# FYN (Tyrosine-protein kinase Fyn) in Homo sapiens (entries 1 to 163 of 326)

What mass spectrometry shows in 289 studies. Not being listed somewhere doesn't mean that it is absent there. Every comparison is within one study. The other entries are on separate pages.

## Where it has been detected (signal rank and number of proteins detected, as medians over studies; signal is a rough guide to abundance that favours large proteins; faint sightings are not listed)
- LGG275 astrocytoma cells | #590 of 5300 (1 study)
- hippocampal graft (Homo sapiens with Mus musculus) | #910 of 7600 (1 study)
- glomeruli | #670 of 3400 (2 studies, 250 to 1100)
- prefrontal cortex | #1100 of 8500 (1 study)
- perirhinal cortex | #960 of 4900 (1 study)
- entorhinal cortex | #980 of 4800 (1 study)
- platelets | #880 of 3300 (6 studies, 680 to 2200)
- temporal lobe | #960 of 3800 (1 study)
- hippocampus | #1100 of 4500 (4 studies, 950 to 1500)
- parietal cortex | #970 of 3700 (1 study)
- blood platelets | #720 of 1900 (3 studies, 660 to 1100)
- cerebral cortex | #1200 of 5500 (5 studies, 760 to 2500)
- white matter | #960 of 3100 (4 studies, 350 to 1800)
- substantia nigra | #1200 of 5000 (2 studies, 780 to 1700)
- CA1 region of hippocampus | #1300 of 5300 (1 study)
- cardiac organoids | #1500 of 6600 (1 study)
- Purkinje cells | #1100 of 3400 (1 study)
- thyroid | #870 of 1900 (1 study)
- T cells | #1400 of 5100 (3 studies, 490 to 1600)
- adipocytes | #1300 of 3700 (2 studies, 1200 to 1400)
- placenta | #1100 of 2500 (1 study)
- occipital cortex | #1300 of 3800 (1 study)
- cultured adipocytes | #1700 of 6000 (1 study)
- high-grade glioma | #1500 of 4600 (1 study)
- induced neurons | #1800 of 6700 (4 studies, 670 to 4100)
- CD4+CCR6+ T cells | #1600 of 5000 (1 study)
- middle temporal gyrus | #1300 of 3200 (1 study)
- premotor cortex | #1400 of 3700 (1 study)
- cerebellum | #1400 of 3500 (4 studies, 850 to 2100)
- thoracic aorta | #1900 of 6800 (1 study)
- appendix | #1000 of 2000 (1 study)
- anus | #1200 of 2600 (1 study)
- temporal cortex | #1700 of 4800 (2 studies, 1400 to 1900)
- HT-1080 cells | #2300 of 8900 (1 study)
- sensorimotor cortex | #1400 of 3200 (1 study)
- brain | #1600 of 4500 (4 studies, 860 to 1800)
- cortical organoids | #1700 of 4900 (4 studies, 1600 to 2600)
- memory T cells | #1900 of 5500 (1 study)
- medulla oblongata | #1300 of 2900 (1 study)
- frontal cortex | #1600 of 3900 (4 studies, 970 to 1900)
- SW480 and SW620 cells | #1500 of 3700 (1 study)
- midbrain organoids | #1700 of 4400 (2 studies, 970 to 2400)
- peripheral blood mononuclear cells | #2000 of 6100 (4 studies, 1500 to 3100)
- endometrium | #1600 of 4000 (1 study)
- LUHMES cells | #1800 of 4700 (2 studies, 1700 to 1900)
- iPSC-derived dopaminergic neurons | #2500 of 8800 (1 study)
- regulatory T cells | #1500 of 3100 (1 study)
- CD4+ CAR-T cells | #1900 of 5100 (1 study)
- WaGa cells (Homo sapiens with Merkel cell polyomavirus) | #1800 of 4200 (1 study)
- conventional CD4+ T cells | #1500 of 3000 (1 study)
- adrenal gland | #1600 of 3600 (1 study)
- mesenchymal stem cells | #2300 of 6800 (1 study)
- iPSC-derived neural cells | #2500 of 8300 (1 study)
- CD3+ T cells | #1500 of 3100 (1 study)
- medulloblastoma tumor | #2500 of 8300 (1 study)
- SGBS preadipocytes | #1400 of 2600 (1 study)
- tonsil | #1300 of 2200 (1 study)
- MAST109 cells | #2700 of 8700 (1 study)
- naive T cells | #2100 of 5400 (1 study)
- BE(2)-C cells | #2500 of 7400 (1 study)
- Ewing sarcoma cells | #2500 of 7300 (1 study)
- synovial membrane | #2500 of 7000 (1 study)
- SW620 cells | #2400 of 6800 (3 studies, 1900 to 4600)
- occipital artery | #1900 of 4200 (1 study)
- iPSC-derived neurons | #2500 of 6800 (4 studies, 1700 to 4700)
- astrocytes | #2300 of 5600 (1 study)
- trigeminal ganglion | #1500 of 2300 (1 study)
- astrocytes (Homo sapiens with Human immunodeficiency virus 1 with Severe acute respiratory syndrome coronavirus 2) | #2400 of 5600 (1 study)
- glioblastoma tumor | #1800 of 3100 (1 study)
- glioblastoma | #2100 of 4300 (2 studies, 1300 to 2900)
- astrocytes (Homo sapiens with Severe acute respiratory syndrome coronavirus 2) | #2400 of 5600 (1 study)
- IMR-90 cells | #2800 of 7500 (1 study)
- medulloblastoma | #2900 of 7700 (2 studies, 2500 to 3200)
- olfactory bulb | #1800 of 3000 (2 studies)
- ventricular zone | #1700 of 2600 (1 study)
- D283 Med cells | #3300 of 9600 (1 study)
- MKL-1 cells (Homo sapiens with Merkel cell polyomavirus) | #2100 of 3900 (1 study)
- brain organoids (Homo sapiens with Oropouche virus) | #2500 of 5200 (1 study)
- Mast97 cells | #3200 of 8700 (1 study)
- PeTa cells | #2100 of 3700 (1 study)
- COR-L24 cells | #3200 of 8500 (1 study)
- KMS-34 cells | #2400 of 4700 (1 study)
- monocytes | #2100 of 3400 (2 studies, 1600 to 2500)
- SEM cells | #3200 of 8100 (1 study)
- fibroblasts (Homo sapiens with Human betaherpesvirus 5) | #2900 of 6900 (1 study)
- urinary bladder | #2400 of 4600 (1 study)
- SH-SY5Y cells | #3200 of 8100 (4 studies, 490 to 6100)
- CD4+ T cells | #3100 of 7700 (2 studies, 2800 to 3500)
- CD8+ CAR-T cells | #2900 of 6400 (1 study)
- blood outgrowth endothelial cells | #3300 of 8300 (1 study)
- cerebral organoids | #2900 of 6500 (6 studies, 1400 to 3600)
- glioma stem cells | #3400 of 8500 (2 studies, 1700 to 5100)
- iPSC-derived cortical neurons | #2800 of 5500 (2 studies, 1400 to 4100)
- kidney organoids | #2400 of 4200 (1 study)
- KCNR cells | #3500 of 8700 (1 study)
- myotubes | #2600 of 4800 (1 study)
- iPSC-derived midbrain dopaminergic neurons | #3100 of 6800 (2 studies, 2200 to 4100)
- WM239A cells | #3200 of 7200 (1 study)
- endothelial cells | #2600 of 4300 (1 study)
- temporal artery | #2600 of 4200 (1 study)
- subcutaneous adipose tissue | #2500 of 3900 (1 study)
- QBI-293 cells | #3300 of 7000 (1 study)
- differentiated neural progenitor cells | #3100 of 5900 (1 study)
- HMy2.C1R cells | #3500 of 7700 (1 study)
- cardiac endothelial cells | #3700 of 8400 (1 study)
- iPSC-derived astrocytes (Homo sapiens with JC polyomavirus) | #3500 of 7600 (1 study)
- HEK293 cells | #3500 of 7200 (17 studies, middle half 2900 to 4100)
- iPSC-derived astrocytes | #3400 of 6800 (2 studies, 2600 to 4200)
- lung endothelial cells | #3900 of 8500 (1 study)
- aortic smooth muscle cells | #3100 of 5300 (1 study)
- intermediate monocytes | #2700 of 4100 (1 study)
- induced pluripotent stem cells | #4000 of 8800 (2 studies, 1400 to 6600)
- iPSC-derived endothelial cells | #3500 of 6700 (1 study)
- skin fibroblasts | #3700 of 7300 (2 studies, 3400 to 4000)
- HSMM-C3 cells | #2800 of 4100 (1 study)
- SK-N-BE(2) cells | #3700 of 7600 (1 study)
- cholangiocytes | #3800 of 7500 (1 study)
- liver sinusoidal endothelial cells | #3600 of 6800 (1 study)
- dentate gyrus | #3100 of 4900 (1 study)
- Jurkat cells | #3900 of 7600 (4 studies, 3200 to 5100)
- kidney endothelial cells | #4100 of 8500 (1 study)
- endothelial colony forming cells | #4000 of 8300 (1 study)
- MelJuSo cells | #3600 of 6700 (1 study)
- intestinal epithelial cell monolayers | #3300 of 5500 (1 study)
- HUVEC | #3900 of 7500 (4 studies, 3400 to 5600)
- liver endothelial cells | #4200 of 8400 (1 study)
- SK-MEL-239 cells | #3100 of 4700 (1 study)
- iPSC-derived neuronal cells | #4000 of 7600 (1 study)
- HEK293T cells | #3900 of 7100 (10 studies, middle half 3700 to 4500)
- fibroblasts | #3900 of 7200 (2 studies, 3200 to 4600)
- Merkel cell carcinoma xenograft tumor (Homo sapiens with Mus musculus) | #4800 of 11000 (1 study)
- T-REx-293 cells | #4400 of 8900 (1 study)
- DKFZ-BT40 cells | #3500 of 5600 (1 study)
- Flp-In T-REx 293 cells | #4300 of 8300 (1 study)
- brain endothelial cells | #4500 of 8500 (1 study)
- proximal tubular epithelial cells | #3900 of 6400 (1 study)
- NCI-H660 cells | #4700 of 9500 (1 study)
- placenta barrier model | #4200 of 7000 (1 study)
- MOLT-4 cells | #3900 of 6100 (1 study)
- Flp-In 293 cells | #4400 of 7700 (1 study)
- aortic endothelial cells | #4700 of 8600 (1 study)
- peripheral blood leukemia cells | #3900 of 5800 (1 study)
- HEK293 Flp-In cells | #4800 of 8400 (1 study)
- GSC456 glioblastoma stem cells | #4400 of 7000 (1 study)
- renal proximal tubular epithelial cells (Homo sapiens with BK polyomavirus) | #4200 of 6400 (1 study)
- renal proximal tubular epithelial cells | #4200 of 6400 (1 study)
- neural progenitor cells | #4600 of 7500 (2 studies, 4500 to 4700)
- THP-1 macrophages (Homo sapiens with Vaccinia virus) | #4500 of 7200 (1 study)
- lung | #5100 of 8800 (3 studies, 910 to 6300)
- THP-1 macrophages | #4600 of 7100 (1 study)
- SK-MEL-28 cells | #5700 of 11000 (1 study)
- PEO1 cells | #4300 of 6300 (1 study)
- TT cells | #4900 of 8100 (1 study)
- K562 cells | #4900 of 7900 (2 studies, 4700 to 5100)
- valve interstitial cells | #4800 of 7600 (1 study)
- SaOS-2 cells | #4600 of 7000 (1 study)
- Ramos cells | #4600 of 6800 (1 study)
- melanoma | #4800 of 7300 (1 study)
- iPSC-derived cardiomyocytes | #4500 of 6500 (1 study)
- neural stem cells | #5200 of 8400 (2 studies, 3900 to 6500)
- NALM-6 cells | #5200 of 8100 (1 study)
- MD55A3 cells | #5100 of 7700 (1 study)
- OVCAR-3 cells | #5000 of 7300 (1 study)